**Cell adhesion molecule CEACAM5 (CEACAM5) in Homo sapiens**

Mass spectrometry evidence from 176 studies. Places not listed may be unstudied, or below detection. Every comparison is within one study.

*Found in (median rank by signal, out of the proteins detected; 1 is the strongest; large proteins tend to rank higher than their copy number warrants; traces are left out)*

* liver metastasis [#54 of 7000 (1 study)]
* feces [#28 of 610 (1 study)]
* colorectal adenoma [#94 of 5200 (2 studies, 65 to 120)]
* municipal wastewater influent (microbial community with Homo sapiens) [#130 of 9000 (1 study)]
* feces (microbial community with Homo sapiens) [#35 of 500 (4 studies, 33 to 52)]
* stool [#38 of 370 (1 study)]
* stool microbiome (microbial community with Homo sapiens) [#58 of 720 (1 study)]
* sputum [#94 of 1800 (3 studies, 62 to 290)]
* intestinal organoid monolayers (Homo sapiens with microbial community) [#300 of 6300 (1 study)]
* vagina (microbial community with Homo sapiens) [#86 of 520 (1 study)]
* colorectal tumor [#240 of 4000 (5 studies, 120 to 430)]
* 3D intestinal model [#150 of 1100 (1 study)]
* colon goblet cells [#380 of 6800 (1 study)]
* HPAF-II cells [#290 of 3800 (2 studies, 260 to 330)]
* NCI-H660 cells [#480 of 9500 (1 study)]
* patient-derived tumoroids [#440 of 6600 (1 study)]
* ocular surface [#230 of 1600 (1 study)]
* esophageal epithelium [#300 of 2500 (1 study)]
* lung adenocarcinoma [#430 of 4800 (2 studies, 410 to 440)]
* 3D intestinal model (Homo sapiens with Entamoeba histolytica) [#230 of 1200 (1 study)]
* TT cells [#730 of 8100 (1 study)]
* AsPC-1 cells [#410 of 2500 (1 study)]
* gut microbiome (microbial community with Homo sapiens) [#240 of 790 (1 study)]
* pancreatic tumor epithelium [#470 of 3200 (1 study)]
* LS180 cells [#930 of 11000 (1 study)]
* pancreatic ductal adenocarcinoma cells [#360 of 1400 (1 study)]
* rectal cancer [#610 of 4000 (1 study)]
* metastatic pancreatic ductal adenocarcinoma tumor [#820 of 7000 (1 study)]
* organotypic epidermis [#870 of 6700 (1 study)]
* intestine [#540 of 2600 (1 study)]
* sweat [#340 of 920 (2 studies, 320 to 360)]
* urine [#510 of 2000 (7 studies, 160 to 1200)]
* colon [#710 of 3500 (10 studies, middle half 510 to 1200)]
* uterine fluid [#590 of 2400 (1 study)]
* saliva [#350 of 790 (5 studies, 150 to 660)]
* nasal secretions [#470 of 1400 (1 study)]
* esophagus [#670 of 2800 (6 studies, 51 to 1900)]
* transplanted colon organoids [#970 of 4700 (1 study)]
* skin organoid epidermis [#1300 of 7100 (1 study)]
* colon organoids [#870 of 3300 (3 studies, 550 to 3200)]
* bronchoalveolar lavage fluid (Homo sapiens with Severe acute respiratory syndrome coronavirus 2) [#410 of 720 (1 study)]
* MKN45 cells [#770 of 2400 (1 study)]
* bronchoalveolar lavage fluid [#700 of 1900 (4 studies, 440 to 870)]
* MKN cells [#770 of 2200 (1 study)]
* oral squamous cell carcinoma [#1200 of 4600 (1 study)]
* HPAC cells [#1200 of 4300 (2 studies, 480 to 1800)]
* pancreatic tumor [#1300 of 5100 (4 studies, 840 to 2400)]
* AGS cells [#1400 of 5300 (3 studies, 1400 to 3400)]
* epidermis [#860 of 1900 (1 study)]
* distal colon [#800 of 1600 (1 study)]
* colorectal cancer organoids [#1600 of 6200 (3 studies, 660 to 3200)]
* choroid plexus organoids [#1700 of 6300 (1 study)]
* SW1463 cells [#2000 of 8600 (1 study)]
* proximal colon [#870 of 1600 (1 study)]
* colon mucosa [#1400 of 3700 (4 studies, 1200 to 2000)]
* ascending colon [#1100 of 2300 (1 study)]
* bile duct [#1600 of 4600 (1 study)]
* jejunal enteroids [#1900 of 6700 (1 study)]
* pancreatic cancer cell lines [#1400 of 3500 (1 study)]
* tear fluid [#1300 of 2700 (6 studies, 530 to 1900)]
* head and neck squamous cell carcinoma tumor [#2400 of 9200 (1 study)]
* intestinal epithelial cell monolayers [#1900 of 5500 (1 study)]
* breast tumor [#1800 of 4600 (3 studies, 1700 to 2100)]
* HT-29 cells [#2500 of 9400 (2 studies, 1500 to 3500)]
* CFPAC-1 cells [#1300 of 2300 (1 study)]
* KM12 cells [#2200 of 6700 (1 study)]
* A549 cells (Homo sapiens with Severe acute respiratory syndrome coronavirus 2) [#1600 of 3600 (3 studies, 1400 to 2400)]
* A549-hACE2 cells (Homo sapiens with Severe acute respiratory syndrome coronavirus 2) [#2200 of 6700 (1 study)]
* GP2d cells [#2200 of 6200 (1 study)]
* gingival crevicular fluid (Homo sapiens with microbial community) [#1400 of 2500 (1 study)]
* A549-hACE2 cells [#2300 of 6700 (1 study)]
* nasal epithelium ALI culture [#1900 of 4300 (1 study)]
* ABC-1 cells [#1600 of 3300 (1 study)]
* nasal epithelium ALI culture (Homo sapiens with Severe acute respiratory syndrome coronavirus 2) [#1900 of 4300 (1 study)]
* H441 cells [#2500 of 7600 (3 studies, 740 to 3000)]
* enteroids [#2300 of 6300 (1 study)]
* gastric cancer cell lines [#2600 of 7500 (1 study)]
* bronchial epithelial cells [#2200 of 5500 (1 study)]
* pancreatic stroma [#1400 of 2000 (1 study)]
* bronchial epithelial cells (Homo sapiens with Severe acute respiratory syndrome-related coronavirus) [#2300 of 5400 (1 study)]
* jejunal enterocytes [#2500 of 6200 (1 study)]
* Capan-2 cells [#2300 of 4900 (1 study)]
* ileum [#2000 of 3500 (1 study)]
* jejunal mucosa [#2800 of 6400 (1 study)]
* RERF-LC-KJ cells [#2000 of 3300 (1 study)]
* lung [#3600 of 9800 (2 studies, 2500 to 4700)]
* exocrine pancreas parenchyma [#2900 of 5900 (1 study)]
* lung tumor [#2200 of 3500 (3 studies, 870 to 3600)]
* bronchial epithelial cells (Homo sapiens with Severe acute respiratory syndrome coronavirus 2) [#2800 of 5400 (1 study)]
* pancreatic duct-like organoids [#2500 of 4200 (1 study)]
* urinary bladder [#2600 of 4600 (1 study)]
* mammary xenograft tumor (Homo sapiens with Mus musculus) [#3700 of 8300 (1 study)]
* breast [#3500 of 6600 (2 studies, 3000 to 4100)]
* Caco-2 cells (Homo sapiens with Severe acute respiratory syndrome coronavirus 2) [#3400 of 4900 (1 study)]
* tumor [#4200 of 6200 (1 study)]
* LS1034 cells [#4700 of 7900 (1 study)]
* HaCaT cells [#5100 of 9000 (2 studies, 4300 to 5800)]
* MCF7 and T47D cells [#4900 of 7400 (1 study)]
* Huh7 cells [#5100 of 7400 (1 study)]

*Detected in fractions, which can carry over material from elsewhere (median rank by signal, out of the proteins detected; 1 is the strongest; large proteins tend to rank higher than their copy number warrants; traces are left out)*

* wastewater, soluble fraction (Homo sapiens with Sus scrofa with Gallus gallus with Bos taurus with Rattus norvegicus with Mus musculus) [#34 of 620 (1 study)]
* nasal epithelial cells, mucus [#240 of 4000 (1 study)]
* AGS cells, extracellular vesicles [#160 of 1400 (1 study)]
* bronchial epithelial cells, mucus [#290 of 4000 (1 study)]
* AGS cells, extracellular vesicles (Homo sapiens with Helicobacter pylori) [#190 of 1600 (1 study)]
* bronchial epithelial cells, apical secretome [#130 of 500 (1 study)]
* urine, extracellular vesicles [#220 of 1200 (2 studies, 150 to 300)]
* BxPC-3 cells, culture medium [#380 of 2600 (1 study)]
* colorectal cancer organoids, culture medium [#500 of 3700 (1 study)]
* amniotic fluid, extracellular vesicles [#500 of 3400 (3 studies, 240 to 550)]
* NCI-H358 tumoroids, extracellular matrix extract [#540 of 2500 (1 study)]
* pancreatic cancer cell lines, cell surface [#700 of 3600 (1 study)]
* pancreatic cancer cell lines, nucleus [#780 of 2800 (1 study)]

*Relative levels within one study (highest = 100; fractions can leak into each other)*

* stomach cancer cell lines 100, large intestine cancer cell lines 95, pancreas cancer cell lines 71, upper aerodigestive tract cancer cell lines 49, down to thyroid cancer cells 20
* MCF7 cells 100, HCC1954 cells 83, HCC70 cells 31, HCC1569 cells 25, down to LCC2 cells 18
* HCC1419 cells 100, MCF7 cells 42, SUM149PT cells 15, T47D cells 14, down to MDA-MB-157 cells 12
* TT cells 100, SU.86.86 cells 1
* Caco-2 cells membranes 100
* MKN cells 100
* HPAC cells 100, SW1990 cells 3, AsPC-1 cells 1

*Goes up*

* Crohn's disease affected area vs control [ascending colon biopsies from pediatric patients]: 1.7x (n=32)
* ulcerative colitis affected area vs control [ascending colon biopsies from pediatric patients]: 1.6x (n=30)
* 7 days storage vs immediate processing, citrate tube [large extracellular vesicles isolated from blood plasma of healthy adults]: 21x (n=3)
* TNFa-mix vs untreated [human Caco-2 cells]: 23x (n=6)
* colon tumour vs non-tumour mucosa [extracellular vesicles isolated from the interstitium of human colon tissue]: 2.2x (n=10)
* primary colorectal cancer tumour vs normal colon tissue [formalin-fixed paraffin-embedded tissue from colorectal cancer patients]: 13x (n=16)
* colorectal cancer tumor vs adjacent normal tissue [colon tissue from colorectal cancer patients]: 2.3x (n=45)
* differentiated cells vs stem cells [differentiated epithelial cells of human colon organoids grown in vitro vs stem cells of human colon organoids grown in vitro]: 5.6x (n=3)
* goblet cells vs stem cells [goblet cells of human colon organoids grown in vitro vs stem cells of human colon organoids grown in vitro]: 3.7x (n=3)
* interferon gamma (600 ng/ml, 48 h) vs DMSO vehicle control [colorectal cancer patient-derived organoid cells expanded in culture]: 4.6x (n=3)
* IKKα knockout vs wild type [human colorectal cancer patient-derived organoid cells]: 7x (n=3)
* colorectal cancer vs adenoma [colorectal carcinoma tissue vs colorectal adenoma tissue]: 3.4x (n=30)
* colorectal adenocarcinoma vs matched benign colonic mucosa [colorectal adenocarcinoma tissue of colorectal cancer patients vs colonic mucosa of colorectal cancer patients]: 3.6x (n=15)
* 3D bioreactor vs 2D plate culture, exomeres [conditioned medium of human DiFi colorectal cancer cells]: 4.5x (n=3)
* 3D bioreactor vs 2D plate culture, supermeres [conditioned medium of human DiFi colorectal cancer cells]: 2.9x (n=3)
* neoplastic parenchyma vs histologically healthy acinar parenchyma [microdissected parenchymal regions of pancreas from pancreatic ductal adenocarcinoma patients]: 7.4x (n=9)
* ulcer edge vs paired non-involved tissue [ileal biopsies from patients with Crohn's disease]: 2.6x (n=8)
* Crohn's disease vs healthy control [intestinal biopsies (ileum or colon) from newly diagnosed, treatment-naive patients and healthy controls]: 1.7x (n=67)
* basal-out suspension culture vs Matrigel culture, both in differentiation medium for 6 days [human jejunal enteroids derived from adult stem cells]: 37x (n=4)
* apical-out suspension culture vs Matrigel culture, both in differentiation medium for 6 days [human jejunal enteroids derived from adult stem cells]: 4.2x (n=4)
* liver metastasis vs normal adjacent colon mucosa [liver tissue of patients with metastatic colorectal cancer vs colon tissue of patients with metastatic colorectal cancer]: 7.3x (n=4)
* pancreatic ductal adenocarcinoma vs normal [formalin-fixed paraffin-embedded pancreas tissue from people]: 42x (n=9)
* day 59 duct-like organoids vs day 13 pancreatic progenitors [pancreatic cells differentiated in vitro from human embryonic stem cell line HUES8]: 18x (n=3)
* signet ring carcinoma cells vs non-cancerous epithelial cells [laser-microdissected cells from formalin-fixed prostate tissue of a patient with signet ring cell carcinoma]: 190x (n=3)
* hypoxia vs normoxia, both at pH 6.4 [human SW1222 colorectal cancer cells]: 2x (n=3)
* acidic pH 6.4 vs pH 7.4, both in hypoxia [human SW1222 colorectal cancer cells]: 4.1x (n=3)

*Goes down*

* DZNep vs vehicle, SARS-CoV infected [human A549-ACE2 cells]: quantified only in SARS-CoV vehicle (n=4)
* gefitinib-resistant HCC827/GR vs parental HCC827 [human HCC827 lung adenocarcinoma cells]: quantified only in HCC827 parental (n=3)
* squamous cell carcinoma vs adenocarcinoma [early-stage non-small cell lung cancer tumours]: 1.5x (n=32)
* ONECUT2 induction with doxycycline vs uninduced [human NCI-H510 small cell lung cancer cells with doxycycline-inducible ONECUT2]: 3x (n=4)

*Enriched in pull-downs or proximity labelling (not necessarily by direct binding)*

* Ac4GalNAz-labelled pull-down vs vehicle (DMSO) pull-down [streptavidin pull-downs of newly synthesized extracellular matrix proteins from human NCI-H358 lung carcinoma cell tumoroids]: quantified only in tumoroid Ac4GalNAz (n=4)
* FGFR2 PRM peptide pull-down vs scrambled peptide pull-down [biotinylated peptide pull-downs from human OE19 cell lysate]: quantified only in FGFR2 PRM (n=3, technical repeats)
* basolateral biotinylated pull-down vs non-biotinylated background [NeutrAvidin pull-downs from polarized human T84 cell monolayers on transwell inserts]: 5.4x (n=4)

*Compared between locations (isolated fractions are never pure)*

* fibroblastic foci vs IPF alveoli [laser-capture microdissected formalin-fixed lung tissue from humans]: quantified only in IPF alveoli (n=12)
* MCF-7 vs HEK293 cells [Homo sapiens]: 11x higher (n=3)
* ductal organoids vs exocrine tissue [Homo sapiens]: quantified only in Ductal organoids (n=2)
* stroma vs tumor epithelium [Homo sapiens]: 7.1x lower (n=15)